**Bordetella pertussis Periplasmic substrate-binding transport protein (BP2352)**

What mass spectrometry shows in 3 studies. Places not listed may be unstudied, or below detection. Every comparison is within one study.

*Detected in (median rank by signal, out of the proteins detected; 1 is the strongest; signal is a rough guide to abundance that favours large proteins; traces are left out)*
cultured cells: no. 1500 of 2300 (1 study)

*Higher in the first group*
Bordetella pertussis Tohama I cultured in Steiner-Scholte medium; hfq deletion vs wild type, both in iron-replete medium: 7.2× (n=4)
Bordetella pertussis Tohama I cultured in Steiner-Scholte medium; hfq deletion vs wild type, both in iron-depleted medium: quantified only in hfq mutant iron-depleted (n=4)
Bordetella pertussis Tohama I bacterial cells grown in Stainer-Scholte medium; JN1 rplN 5'-UTR mutant vs wild type: 2.2× (n=3)
TCA-precipitated culture supernatant of Bordetella pertussis Tohama I grown in Stainer-Scholte medium; JN1 rplN 5'-UTR mutant vs wild type: 2.8× (n=3)

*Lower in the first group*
Bordetella pertussis Tohama I cultured in Steiner-Scholte medium; iron-depleted vs iron-replete medium, wild type: quantified only in WT iron-replete (n=4)